**MFS domain-containing protein (C01B4.7), Caenorhabditis elegans**

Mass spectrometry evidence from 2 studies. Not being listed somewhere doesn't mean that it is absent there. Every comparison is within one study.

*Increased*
• UV-B (60 mJ/cm2, 6 h) vs mock treatment [whole L1 larvae of Caenorhabditis elegans (wild type N2)]: 4.3-fold (n=5)
• UV-B (60 mJ/cm2, 6 h) vs mock treatment [whole L1 larvae of Caenorhabditis elegans lin-52(n771) mutants]: 4-fold (n=5)
• day 15 vs day 1 of adulthood, wild type [whole adult C. elegans worms]: 2.7-fold (n=4)

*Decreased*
• daf-2(e1370) vs wild type, both at day 15 of adulthood [whole adult C. elegans worms]: quantified only in WT day 15 (n=4)